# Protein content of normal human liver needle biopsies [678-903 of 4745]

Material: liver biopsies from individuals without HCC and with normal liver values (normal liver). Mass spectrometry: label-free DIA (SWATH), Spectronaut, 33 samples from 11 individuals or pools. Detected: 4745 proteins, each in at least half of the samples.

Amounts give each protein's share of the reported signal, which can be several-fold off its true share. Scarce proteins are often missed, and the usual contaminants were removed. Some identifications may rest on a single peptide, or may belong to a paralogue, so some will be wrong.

ACOX2 [Q99424]: 0.018%; HDLBP [Q00341]: 0.018%; HNRNPF [P52597]: 0.018%; SENP7 [Q9BQF6]: 0.018%; BDH2 [Q9BUT1]: 0.018%; UQCRFS1 [P47985]: 0.018%; AGXT2 [Q9BYV1]: 0.018%; PSME2 [Q9UL46]: 0.018%; PCCA [P05165]: 0.018%; LDHD [Q86WU2]: 0.018%; FTL [P02792]: 0.018%; CYC1 [P08574]: 0.018%; AKR7A2 [O43488]: 0.018%; MYL3 [P08590]: 0.018%; PCK1 [P35558]: 0.018%; IGKV3-15 [P01624]: 0.018%, found in 32 of 33; DDX49 [Q9Y6V7]: 0.018%; TTR [P02766]: 0.018%; RNH1 [P13489]: 0.018%; NANS [Q9NR45]: 0.018%; XRCC5 [P13010]: 0.018%; MUC16 [Q8WXI7]: 0.018%; RYR2 [Q92736]: 0.017%; BCKDHA [P12694]: 0.017%; TOLLIP [Q9H0E2]: 0.017%; GLYCTK [Q8IVS8]: 0.017%; AGMAT [Q9BSE5]: 0.017%.
RPL23A [P62750]: 0.017%; TIMM8A [O60220]: 0.017%; SSR1 [P43307]: 0.017%; GAA [P10253]: 0.017%; GAMT [Q14353]: 0.017%; PXMP2 [Q9NR77]: 0.017%; STBD1 [O95210]: 0.017%; RPLP0 [P05388]: 0.017%; HLA-A [P04439]: 0.017%; KDM1B [Q8NB78]: 0.017%; SORBS2 [O94875]: 0.017%; UGT1A9 [O60656]: 0.017%; NIPSNAP1 [Q9BPW8]: 0.017%; MT1X [P80297]: 0.017%; TSPAN14 [Q8NG11]: 0.017%; ARCN1 [P48444]: 0.017%; COX8A [P10176]: 0.017%, found in 32 of 33; ABCD3 [P28288]: 0.017%; RPL31 [P62899]: 0.017%; MCCC2 [Q9HCC0]: 0.017%; CALD1 [Q05682]: 0.017%; TTC38 [Q5R3I4]: 0.017%; B2M [P61769]: 0.016%; LHPP [Q9H008]: 0.016%; GCHFR [P30047]: 0.016%; DAD1 [P61803]: 0.016%; PTBP1 [P26599]: 0.016%.
GCLC [P48506]: 0.016%; PRDX4 [Q13162]: 0.016%; RPS24 [P62847]: 0.016%; C8orf82 [Q6P1X6]: 0.016%; CCT8 [P50990]: 0.016%; CLIC1 [O00299]: 0.016%; AKR1C3 [P42330]: 0.016%; PSMA1 [P25786]: 0.016%; PTMA [P06454]: 0.016%; ERH [P84090]: 0.016%; GSR [P00390]: 0.016%; AASS [Q9UDR5]: 0.016%; LGALS4 [P56470]: 0.016%; GPT2 [Q8TD30]: 0.016%; GLRX [P35754]: 0.016%; MPDZ [O75970]: 0.016%; OGDH [Q02218]: 0.016%; VDAC2 [P45880]: 0.016%; RPS10 [P46783]: 0.016%; LSS [P48449]: 0.016%; CPNE8 [Q86YQ8]: 0.016%; ASGR1 [P07306]: 0.016%; HNRNPA3 [P51991]: 0.016%; GNPNAT1 [Q96EK6]: 0.016%; MTDH [Q86UE4]: 0.016%; PSMA5 [P28066]: 0.016%; YWHAE [P62258]: 0.016%.
AADAT [Q8N5Z0]: 0.016%; MYH11 [P35749]: 0.016%; CPPED1 [Q9BRF8]: 0.016%; H3-3A [P84243]: 0.016%; CCT2 [P78371]: 0.016%; TAF15 [Q92804]: 0.016%; CPT2 [P23786]: 0.016%; GSTT1 [P30711]: 0.016%; RPL36 [Q9Y3U8]: 0.016%; RPL15 [P61313]: 0.016%; RBMX [P38159]: 0.016%; DNPEP [Q9ULA0]: 0.016%; TCP1 [P17987]: 0.015%; FDX1 [P10109]: 0.015%; PFKL [P17858]: 0.015%; CTTN [Q14247]: 0.015%; GNAI2 [P04899]: 0.015%; CDO1 [Q16878]: 0.015%; PSMB1 [P20618]: 0.015%; LTA4H [P09960]: 0.015%; TXNRD2 [Q9NNW7]: 0.015%; RBM25 [P49756]: 0.015%; CCT6A [P40227]: 0.015%; TMT1B [Q6UX53]: 0.015%; MCCC1 [Q96RQ3]: 0.015%; PPIF [P30405]: 0.015%; CLEC4M [Q9H2X3]: 0.015%.
LAMP1 [P11279]: 0.015%; HEBP1 [Q9NRV9]: 0.015%; TYMP [P19971]: 0.015%; VKORC1 [Q9BQB6]: 0.015%; CCT4 [P50991]: 0.015%; GPX4 [P36969]: 0.015%; HP1BP3 [Q5SSJ5]: 0.015%; NAMPT [P43490]: 0.015%; NDUFB11 [Q9NX14]: 0.015%; RASA4B/RASA4 [C9J798]: 0.015%; ENTPD5 [O75356]: 0.015%; COL6A2 [P12110]: 0.015%; TLN1 [Q9Y490]: 0.015%; PLEC [Q15149]: 0.015%; RPL17 [P18621]: 0.015%; HNRNPL [P14866]: 0.015%; UQCRC2 [P22695]: 0.015%; CTNND1 [O60716]: 0.015%; ACP1 [P24666]: 0.015%; PDIA5 [Q14554]: 0.015%; SYNE1 [Q8NF91]: 0.014%, found in 30 of 33; CYP2A13 [Q16696]: 0.014%, found in 28 of 33; UGT2B17 [O75795]: 0.014%, found in 30 of 33; TPM2 [P07951]: 0.014%; ATP1A1 [P05023]: 0.014%; DHCR24 [Q15392]: 0.014%; RBP4 [P02753]: 0.014%.
ACTR3 [P61158]: 0.014%; NQO2 [P16083]: 0.014%; SH3PXD2A [Q5TCZ1]: 0.014%, found in 27 of 33; PSMA2 [P25787]: 0.014%; CS [O75390]: 0.014%; PKM [P14618]: 0.014%; EBP [Q15125]: 0.014%; UGT1A1 [P22309]: 0.014%; SERPINA3 [P01011]: 0.014%; BANF1 [O75531]: 0.014%; CUTA [O60888]: 0.014%; EIF6 [P56537]: 0.014%; ATP2A2 [P16615]: 0.014%; IGHM [P01871]: 0.014%; RAB7A [P51149]: 0.014%; DDOST [P39656]: 0.014%; CDH6 [P55285]: 0.014%, found in 21 of 33; CARHSP1 [Q9Y2V2]: 0.014%; RPL12 [P30050]: 0.014%; KYNU [Q16719]: 0.014%; MYL9 [P24844]: 0.014%; LRRC59 [Q96AG4]: 0.014%; RPL18A [Q02543]: 0.014%; SLC25A12 [O75746]: 0.014%, found in 27 of 33; RAB5C [P51148]: 0.014%; PLPBP [O94903]: 0.014%; DMAP1 [Q9NPF5]: 0.014%, found in 32 of 33.
SMG1 [Q96Q15]: 0.014%; STARD10 [Q9Y365]: 0.014%; AHSA1 [O95433]: 0.014%; UFM1 [P61960]: 0.014%; NUDT5 [Q9UKK9]: 0.014%; FBLL1 [A6NHQ2]: 0.014%; ACAD11 [Q709F0]: 0.013%; VAPB [O95292]: 0.013%; CNOT3 [O75175]: 0.013%, found in 30 of 33; SMARCC1 [Q92922]: 0.013%; SNTB1 [Q13884]: 0.013%; MYL12B/MYL12A [O14950]: 0.013%; UQCRQ [O14949]: 0.013%; SEC22B [O75396]: 0.013%; TRAP1 [Q12931]: 0.013%; AARS1 [P49588]: 0.013%; VCL [P18206]: 0.013%; SSBP1 [Q04837]: 0.013%; SRSF1 [Q07955]: 0.013%; RPL13A [P40429]: 0.013%; CENPF [P49454]: 0.013%, found in 31 of 33; PNP [P00491]: 0.013%; RAB11FIP1 [Q6WKZ4]: 0.013%, found in 25 of 33; AMBP [P02760]: 0.013%; ECI1 [P42126]: 0.013%; CYB5R3 [P00387]: 0.013%; CYP3A5 [P20815]: 0.013%.
UQCRB [P14927]: 0.013%; GDA [Q9Y2T3]: 0.013%; COL6A3 [P12111]: 0.013%; NDUFS1 [P28331]: 0.013%; ATP5MK [Q96IX5]: 0.013%; CBR4 [Q8N4T8]: 0.013%; RPS27 [P42677]: 0.013%; PPP2R1A [P30153]: 0.013%; ACSL5 [Q9ULC5]: 0.013%; DAO [P14920]: 0.013%; RPL32 [P62910]: 0.013%; CTNNA1 [P35221]: 0.013%; TIMM13 [Q9Y5L4]: 0.013%; SRSF6 [Q13247]: 0.013%; ARHGEF5 [Q12774]: 0.013%, found in 26 of 33; HDHD3 [Q9BSH5]: 0.013%; DLAT [P10515]: 0.013%; POLR2A [P24928]: 0.013%, found in 28 of 33; CIT [O14578]: 0.013%; H1-3 [P16402]: 0.013%; STXBP4 [Q6ZWJ1]: 0.013%; ARHGDIA [P52565]: 0.013%; SLC25A4 [P12235]: 0.013%; ALDH3B1 [P43353]: 0.013%; APOC1 [P02654]: 0.013%; CAND1 [Q86VP6]: 0.013%; KNG1 [P01042]: 0.013%.
SAR1B [Q9Y6B6]: 0.013%; SLC25A10 [Q9UBX3]: 0.012%; EEF1A2 [Q05639]: 0.012%, found in 26 of 33; LMNB1 [P20700]: 0.012%; ADIRF [Q15847]: 0.012%; CHDH [Q8NE62]: 0.012%; ARF4 [P18085]: 0.012%; UGT1A3 [P35503]: 0.012%; FAM162A [Q96A26]: 0.012%; SH3BGRL3 [Q9H299]: 0.012%.